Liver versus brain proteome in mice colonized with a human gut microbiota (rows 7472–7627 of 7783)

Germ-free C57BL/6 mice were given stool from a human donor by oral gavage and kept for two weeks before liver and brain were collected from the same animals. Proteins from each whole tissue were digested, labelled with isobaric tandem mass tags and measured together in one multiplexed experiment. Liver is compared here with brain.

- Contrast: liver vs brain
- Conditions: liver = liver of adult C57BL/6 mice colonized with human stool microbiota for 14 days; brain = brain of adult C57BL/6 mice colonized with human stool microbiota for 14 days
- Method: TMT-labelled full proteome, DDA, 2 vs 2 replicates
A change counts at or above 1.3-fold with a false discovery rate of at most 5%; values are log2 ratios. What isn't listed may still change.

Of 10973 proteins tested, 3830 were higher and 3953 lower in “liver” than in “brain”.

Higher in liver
- Golph3, Golgi phosphoprotein 3 [Q9CRA5] [+0.4, 2/2 agree, q=0.005]
- Slc38a7, Sodium-coupled neutral amino acid transporter 7 [Q8BWH0] [+0.4, 2/2 agree, q=0.009]
- Pus1, Pseudouridylate synthase 1 homolog [Q9WU56] [+0.4, 2/2 agree, q=0.004]
- Apex1, DNA repair nuclease/redox regulator APEX1 [P28352] [+0.4, 2/2 agree, q=0.01]
- Pot1b, Protection of telomeres protein 1 [H7BX60] [+0.4, 2/2 agree, q=0.01]
- Dact2, Dapper homolog 2 [Q7TN08] [+0.4, 2/2 agree, q=0.007]
- Shb, SH2 domain-containing adapter protein B [Q6PD21] [+0.4, 2/2 agree, q=0.007]
- Slc22a5, Organic cation/carnitine transporter 2 [Q9Z0E8] [+0.4, 2/2 agree, q=0.009]
- Nup155, Nuclear pore complex protein Nup155 [Q99P88] [+0.4, 2/2 agree, q=0.01]
- Ca14, Carbonic anhydrase 14 [Q9WVT6] [+0.4, 2/2 agree, q=0.009]
- Nat8f7, N-acetyltransferase family 8 member 7 [E0CYR6] [+0.4, 2/2 agree, q=0.004]
- Fcho2, F-BAR domain only protein 2 [Q3UQN2] [+0.4, 2/2 agree, q=0.004]
- Mpp7, MAGUK p55 subfamily member 7 [Q8BVD5] [+0.4, 2/2 agree, q=0.004]
- Secisbp2, Selenocysteine insertion sequence-binding protein 2 [Q3U1C4] [+0.4, 2/2 agree, q=0.004]
- Pdf, Peptide deformylase, mitochondrial [S4R2K0] [+0.4, 2/2 agree, q=0.005]
- Hypk, Huntingtin-interacting protein K [Q9CR41] [+0.4, 2/2 agree, q=0.004]
- Pank1, Pantothenate kinase 1 [Q8K4K6] [+0.4, 2/2 agree, q=0.004]
- Tmem109, Voltage-gated monoatomic cation channel TMEM109 [Q3UBX0] [+0.4, 2/2 agree, q=0.007]
- Pdk4, [Pyruvate dehydrogenase (acetyl-transferring)] kinase isozyme 4, mitochondrial [O70571] [+0.4, 2/2 agree, q=0.006]
- Asb9, Ankyrin repeat and SOCS box protein 9 [Q91ZT8] [+0.4, 2/2 agree, q=0.007]
- Tango6, Transport and Golgi organization protein 6 homolog [Q8C3S2] [+0.4, 2/2 agree, q=0.004]
- Sec23ip, SEC23-interacting protein [Q6NZC7] [+0.4, 2/2 agree, q=0.004]
- Pggt1b, Geranylgeranyl transferase type-1 subunit beta [Q8BUY9] [+0.4, 2/2 agree, q=0.004]
- Mcc, Mutated in colorectal cancers [E9PWI3] [+0.4, 2/2 agree, q=0.005]
- Nelfa, Negative elongation factor A [Q8BG30] [+0.4, 2/2 agree, q=0.004]
- Nr1d1, Nuclear receptor subfamily 1 group D member 1 [Q3UV55] [+0.4, 2/2 agree, q=0.01]
- Nelfcd, Negative elongation factor D [Q922L6] [+0.4, 2/2 agree, q=0.005]
- Mrm3, rRNA methyltransferase 3, mitochondrial [Q5ND52] [+0.4, 2/2 agree, q=0.005]
- Rexo2, Oligoribonuclease, mitochondrial [Q9D8S4] [+0.4, 2/2 agree, q=0.004]
- Ptcd1, Pentatricopeptide repeat-containing protein 1, mitochondrial [Q8C2E4] [+0.4, 2/2 agree, q=0.004]
- Ccdc160, Coiled-coil domain-containing protein 160 [Q3UYG1] [+0.4, 2/2 agree, q=0.007]
- Got2, Aspartate aminotransferase, mitochondrial [P05202] [+0.4, 2/2 agree, q=0.005]
- Rbm4, RNA-binding protein 4 [Q8C7Q4] [+0.4, 2/2 agree, q=0.005]
- Foxn3, Forkhead box protein N3 [Q499D0] [+0.4, 2/2 agree, q=0.01]
- Mthfsd, Methenyltetrahydrofolate synthase domain-containing protein [Q3URQ7] [+0.4, 2/2 agree, q=0.01]
- Pigb, GPI alpha-1,2-mannosyltransferase 3 [Q9JJQ0] [+0.4, 2/2 agree, q=0.005]
- Nfs1, Cysteine desulfurase [Q9Z1J3] [+0.4, 2/2 agree, q=0.005]
- Lpxn, Leupaxin [Q99N69] [+0.4, 2/2 agree, q=0.005]
- Atp6v0d2, V-type proton ATPase subunit d 2 [Q80SY3] [+0.4, 2/2 agree, q=0.02]
- Aqr, RNA helicase aquarius [Q8CFQ3] [+0.4, 2/2 agree, q=0.005]
- Top3b, DNA topoisomerase 3-beta-1 [Q9Z321] [+0.4, 2/2 agree, q=0.005]
- Slc5a12, Sodium-coupled monocarboxylate transporter 2 [Q49B93] [+0.4, 2/2 agree, q=0.007]
- Emc6, ER membrane protein complex subunit 6 [Q9CQW0] [+0.4, 2/2 agree, q=0.005]
- Dnajc11, DnaJ homolog subfamily C member 11 [Q5U458] [+0.4, 2/2 agree, q=0.005]
- Arf6, ADP-ribosylation factor 6 [P62331] [+0.4, 2/2 agree, q=0.005]
- Cltrn, Collectrin [Q9ESG4] [+0.4, 2/2 agree, q=0.005]
- Cdc40, Pre-mRNA-processing factor 17 [Q9DC48] [+0.4, 2/2 agree, q=0.009]
- Secisbp2l, Selenocysteine insertion sequence-binding protein 2-like [Q6A098] [+0.4, 2/2 agree, q=0.006]
- Nol6, Nucleolar protein 6 [Q8R5K4] [+0.4, 2/2 agree, q=0.005]
- Wdr83, WD repeat domain-containing protein 83 [Q9DAJ4] [+0.4, 2/2 agree, q=0.006]
- Srfbp1, Serum response factor-binding protein 1 [Q9CZ91] [+0.4, 2/2 agree, q=0.006]
- Rrp8, Ribosomal RNA-processing protein 8 [Q9DB85] [+0.4, 2/2 agree, q=0.05]
- Rpp38, Ribonuclease P protein subunit p38 [Q80UU2] [+0.4, 2/2 agree, q=0.006]
- Mtch2, Mitochondrial carrier homolog 2 [Q791V5] [+0.4, 2/2 agree, q=0.007]
- Dlst, Dihydrolipoyllysine-residue succinyltransferase component of 2-oxoglutarate dehydrogenase complex, mitochondrial [Q9D2G2] [+0.4, 2/2 agree, q=0.005]
- Sco1, Protein SCO1 homolog, mitochondrial [Q5SUC9] [+0.4, 2/2 agree, q=0.005]
- Slc6a18, Sodium-dependent neutral amino acid transporter B(0)AT3 [O88576] [+0.4, 2/2 agree, q=0.01]
- Emc2, ER membrane protein complex subunit 2 [Q9CRD2] [+0.4, 2/2 agree, q=0.005]
- Prdx3, Thioredoxin-dependent peroxide reductase, mitochondrial [P20108] [+0.4, 2/2 agree, q=0.005]
- Cog8, Conserved oligomeric Golgi complex subunit 8 [Q9JJA2] [+0.4, 2/2 agree, q=0.005]
- Dop1b, Protein DOP1B [Q3UHQ6] [+0.4, 2/2 agree, q=0.005]
- Ush1c, Harmonin [Q9ES64] [+0.4, 2/2 agree, q=0.01]
- Frk, Tyrosine-protein kinase FRK [Q922K9] [+0.4, 2/2 agree, q=0.009]
- Sympk, Symplekin [Q80X82] [+0.4, 2/2 agree, q=0.005]
- Rufy1, RUN and FYVE domain-containing protein 1 [Q8BIJ7] [+0.4, 2/2 agree, q=0.005]
- Treh, Trehalase [Q9JLT2] [+0.4, 2/2 agree, q=0.006]
- Top1, DNA topoisomerase 1 [Q04750] [+0.4, 2/2 agree, q=0.005]
- Ccdc102a, Coiled-coil domain-containing protein 102A [Q3TMW1] [+0.4, 2/2 agree, q=0.007]
- Miga2, Mitoguardin 2 [Q8BK03] [+0.4, 2/2 agree, q=0.005]
- Mroh2a, Maestro heat-like repeat-containing protein family member 2A [D3Z750] [+0.4, 2/2 agree, q=0.02]
- Ndrg2, Protein NDRG2 [Q9QYG0] [+0.4, 2/2 agree, q=0.005]
- Pgk2, Phosphoglycerate kinase 2 [P09041] [+0.4, 2/2 agree, q=0.005]
- Wdr5, WD repeat-containing protein 5 [P61965] [+0.4, 2/2 agree, q=0.005]
- Cdc42ep3, Cdc42 effector protein 3 [Q9CQC5] [+0.4, 2/2 agree, q=0.01]
- M6pr, Cation-dependent mannose-6-phosphate receptor [P24668] [+0.4, 2/2 agree, q=0.04]
- Cdv3, Protein CDV3 [Q4VAA2] [+0.4, 2/2 agree, q=0.005]
- Psme3ip1, PSME3-interacting protein [Q91WE2] [+0.4, 2/2 agree, q=0.005]
- Rhot2, Mitochondrial Rho GTPase 2 [Q8JZN7] [+0.4, 2/2 agree, q=0.005]

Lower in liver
- Kat7, Histone acetyltransferase KAT7 [Q5SVQ0] [-0.5, 2/2 agree, q=0.003]
- Synpo2, Synaptopodin-2 [Q91YE8] [-0.5, 2/2 agree, q=0.004]
- Dennd4a, DENN/MADD domain-containing 4A [E9Q8V6] [-0.5, 2/2 agree, q=0.003]
- Smarca2, SWI/SNF-related matrix-associated actin-dependent regulator of chromatin subfamily A member 2 [Q6DIC0] [-0.4, 2/2 agree, q=0.003]
- Siah1a, E3 ubiquitin-protein ligase SIAH1A [P61092] [-0.4, 2/2 agree, q=0.02]
- Slit3, Slit homolog 3 protein [Q9WVB4] [-0.4, 2/2 agree, q=0.04]
- Git2, ARF GTPase-activating protein GIT2 [Q9JLQ2] [-0.4, 2/2 agree, q=0.003]
- Heca, Hdc homolog, cell cycle regulator [Q3V1N5] [-0.4, 2/2 agree, q=0.004]
- Hsp90aa1, Heat shock protein HSP 90-alpha [P07901] [-0.4, 2/2 agree, q=0.004]
- Rlig1, RNA ligase 1 [Q8BHN7] [-0.4, 2/2 agree, q=0.006]
- Sars1, Serine--tRNA ligase, cytoplasmic [P26638] [-0.4, 2/2 agree, q=0.003]
- Clcn4, H(+)/Cl(-) exchange transporter 4 [Q61418] [-0.4, 2/2 agree, q=0.005]
- Dpcd, Protein DPCD [Q8BPA8] [-0.4, 2/2 agree, q=0.004]
- Vps28, Vacuolar protein sorting-associated protein 28 homolog [Q9D1C8] [-0.4, 2/2 agree, q=0.003]
- Bod1l, Biorientation of chromosomes in cell division protein 1-like 1 [E9Q6J5] [-0.4, 2/2 agree, q=0.003]
- Fignl2, Fidgetin-like protein 2 [J3QK54] [-0.4, 2/2 agree, q=0.008]
- Mtfr1l, Mitochondrial fission regulator 1-like [Q9CWE0] [-0.4, 2/2 agree, q=0.003]
- Terf2, Telomeric repeat-binding factor 2 [O35144] [-0.4, 2/2 agree, q=0.006]
- Thyn1, Thymocyte nuclear protein 1 [Q91YJ3] [-0.4, 2/2 agree, q=0.003]
- Tsg101, Tumor susceptibility gene 101 protein [Q61187] [-0.4, 2/2 agree, q=0.003]
- Fxr2, RNA-binding protein FXR2 [Q9WVR4] [-0.4, 2/2 agree, q=0.01]
- Slc2a4, Solute carrier family 2, facilitated glucose transporter member 4 [P14142] [-0.4, 2/2 agree, q=0.006]
- Tmcc3, Transmembrane and coiled-coil domain protein 3 [Q8R310] [-0.4, 2/2 agree, q=0.007]
- Gramd1a, Protein Aster-A [Q8VEF1] [-0.4, 2/2 agree, q=0.009]
- Vapb, Vesicle-associated membrane protein-associated protein B [Q9QY76] [-0.4, 2/2 agree, q=0.004]
- Dock7, Dedicator of cytokinesis protein 7 [Q8R1A4] [-0.4, 2/2 agree, q=0.004]
- Tmem151b, Transmembrane protein 151B [Q68FE7] [-0.4, 2/2 agree, q=0.006]
- Hprt1, Hypoxanthine-guanine phosphoribosyltransferase [P00493] [-0.4, 2/2 agree, q=0.004]
- Aff4, AF4/FMR2 family member 4 [Q9ESC8] [-0.4, 2/2 agree, q=0.005]
- Slc26a6, Solute carrier family 26 member 6 [Q8CIW6] [-0.4, 2/2 agree, q=0.004]
- Aldh5a1, Succinate-semialdehyde dehydrogenase, mitochondrial [Q8BWF0] [-0.4, 2/2 agree, q=0.004]
- Usp30, Ubiquitin carboxyl-terminal hydrolase 30 [Q3UN04] [-0.4, 2/2 agree, q=0.004]
- Bag6, Large proline-rich protein BAG6 [Q9Z1R2] [-0.4, 2/2 agree, q=0.004]
- Cep120, Centrosomal protein of 120 kDa [Q7TSG1] [-0.4, 2/2 agree, q=0.005]
- Tmem11, Transmembrane protein 11, mitochondrial [Q8BK08] [-0.4, 2/2 agree, q=0.004]
- Mettl25, Probable methyltransferase-like protein 25 [Q6NXH8] [-0.4, 2/2 agree, q=0.02]
- Arhgap27, Rho GTPase-activating protein 27 [A2AB59] [-0.4, 2/2 agree, q=0.006]
- Hirip3, HIRA-interacting protein 3 [Q8BLH7] [-0.4, 2/2 agree, q=0.005]
- Emx1, Homeobox protein EMX1 [Q04742] [-0.4, 2/2 agree, q=0.02]
- Reck, Reversion-inducing cysteine-rich protein with Kazal motifs [Q9Z0J1] [-0.4, 2/2 agree, q=0.008]
- Tada1, Transcriptional adapter 1 [Q99LM9] [-0.4, 2/2 agree, q=0.005]
- Tbc1d7, TBC1 domain family member 7 [Q9D0K0] [-0.4, 2/2 agree, q=0.005]
- Tpi1, Triosephosphate isomerase [P17751] [-0.4, 2/2 agree, q=0.006]
- Klhl26, Kelch-like protein 26 [Q8BGY4] [-0.4, 2/2 agree, q=0.005]
- Nudt21, Cleavage and polyadenylation specificity factor subunit 5 [Q9CQF3] [-0.4, 2/2 agree, q=0.004]
- Gulp1, PTB domain-containing engulfment adapter protein 1 [Q8K2A1] [-0.4, 2/2 agree, q=0.005]
- Akr1b1, Aldo-keto reductase family 1 member B1 [P45376] [-0.4, 2/2 agree, q=0.005]
- Sumo3, Small ubiquitin-related modifier 3 [Q9Z172] [-0.4, 2/2 agree, q=0.006]
- Rabggtb, Geranylgeranyl transferase type-2 subunit beta [P53612] [-0.4, 2/2 agree, q=0.004]
- Erlin2, Erlin-2 [Q8BFZ9] [-0.4, 2/2 agree, q=0.004]
- Cav1, Caveolin-1 [P49817] [-0.4, 2/2 agree, q=0.02]
- Ndufv3, NADH dehydrogenase [ubiquinone] flavoprotein 3, mitochondrial [Q8BK30] [-0.4, 2/2 agree, q=0.004]
- Itih3, Inter-alpha-trypsin inhibitor heavy chain H3 [Q61704] [-0.4, 2/2 agree, q=0.02]
- Plcg1, 1-phosphatidylinositol 4,5-bisphosphate phosphodiesterase gamma-1 [Q62077] [-0.4, 2/2 agree, q=0.004]
- Necab3, N-terminal EF-hand calcium-binding protein 3 [Q9D6J4] [-0.4, 2/2 agree, q=0.009]
- Sbf2, Myotubularin-related protein 13 [E9PXF8] [-0.4, 2/2 agree, q=0.03]
- Mbd3, Methyl-CpG-binding domain protein 3 [Q9Z2D8] [-0.4, 2/2 agree, q=0.004]
- Atxn2l, Ataxin-2-like protein [Q7TQH0] [-0.4, 2/2 agree, q=0.004]
- Nme1, Nucleoside diphosphate kinase A [P15532] [-0.4, 2/2 agree, q=0.005]
- Nrm, Nurim [Q8VC65] [-0.4, 2/2 agree, q=0.007]
- Cep41, Centrosomal protein of 41 kDa [Q99NF3] [-0.4, 2/2 agree, q=0.04]
- Arid4b, AT-rich interactive domain-containing protein 4B [A2CG63] [-0.4, 2/2 agree, q=0.004]
- Zbtb16, Zinc finger and BTB domain-containing 16 [Q3UQ17] [-0.4, 2/2 agree, q=0.02]
- Osbpl3, Oxysterol-binding protein-related protein 3 [Q9DBS9] [-0.4, 2/2 agree, q=0.005]
- Gapdh, Glyceraldehyde-3-phosphate dehydrogenase [P16858] [-0.4, 2/2 agree, q=0.004]
- Degs1, Sphingolipid delta(4)-desaturase DES1 [O09005] [-0.4, 2/2 agree, q=0.01]
- Cdk20, Cyclin-dependent kinase 20 [Q9JHU3] [-0.4, 2/2 agree, q=0.004]
- B3glct, Beta-1,3-glucosyltransferase [Q8BHT6] [-0.4, 2/2 agree, q=0.004]
- Cnot4, CCR4-NOT transcription complex subunit 4 [Q8BT14] [-0.4, 2/2 agree, q=0.004]
- Capns1, Calpain small subunit 1 [O88456] [-0.4, 2/2 agree, q=0.004]
- Efhd1, EF-hand domain-containing protein D1 [Q9D4J1] [-0.4, 2/2 agree, q=0.04]
- Hnrnpa3, Heterogeneous nuclear ribonucleoprotein A3 [Q8BG05] [-0.4, 2/2 agree, q=0.008]
- Mfn2, Mitofusin-2 [Q80U63] [-0.4, 2/2 agree, q=0.004]
- Pcm1, Pericentriolar material 1 protein [Q9R0L6] [-0.4, 2/2 agree, q=0.004]
- Ank1, Ankyrin-1 [Q02357] [-0.4, 2/2 agree, q=0.04]
- Ppic, Peptidyl-prolyl cis-trans isomerase C [P30412] [-0.4, 2/2 agree, q=0.004]
- Rwdd1, RWD domain-containing protein 1 [Q9CQK7] [-0.4, 2/2 agree, q=0.004]
- Gpat3, Glycerol-3-phosphate acyltransferase 3 [Q8C0N2] [-0.4, 2/2 agree, q=0.004]